**Rab geranylgeranyltransferase, alpha subunit (RABGGTA), Equus caballus**

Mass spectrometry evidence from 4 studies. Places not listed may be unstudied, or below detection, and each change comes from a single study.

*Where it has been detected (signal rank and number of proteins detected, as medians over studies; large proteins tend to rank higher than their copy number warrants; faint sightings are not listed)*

right ventricle: #940 of 4600 (1 study)
right atrium: #970 of 3900 (2 studies, 840 to 1100)
left atrium: #1000 of 3100 (3 studies, 930 to 1000)
left ventricle: #1200 of 3600 (2 studies, 1000 to 1300)
articular cartilage: #1900 of 3000 (1 study)